# YLL054C – Uncharacterized transcriptional regulatory protein YLL054C, Saccharomyces cerevisiae

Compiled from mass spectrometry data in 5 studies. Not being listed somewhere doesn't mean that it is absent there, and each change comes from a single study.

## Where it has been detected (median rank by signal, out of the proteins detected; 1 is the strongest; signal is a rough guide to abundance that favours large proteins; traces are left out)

- cultured cells  #2400 of 4400 (2 studies, 2100 to 2700)

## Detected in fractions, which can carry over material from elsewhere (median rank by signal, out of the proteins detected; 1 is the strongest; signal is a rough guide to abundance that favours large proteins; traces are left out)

- cultured cells, chromatin  #880 of 4300 (2 studies, 860 to 900)

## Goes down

- nitrogen limitation (C/N 50) vs carbon limitation [Saccharomyces cerevisiae chemostat cultures at dilution rate 0.2 per hour]: 1.4-fold (n=2)
- Zeocin vs untreated, in wild-type cells [chromatin fraction of alpha-factor G1-arrested Saccharomyces cerevisiae cells]: 2.6-fold (n=3)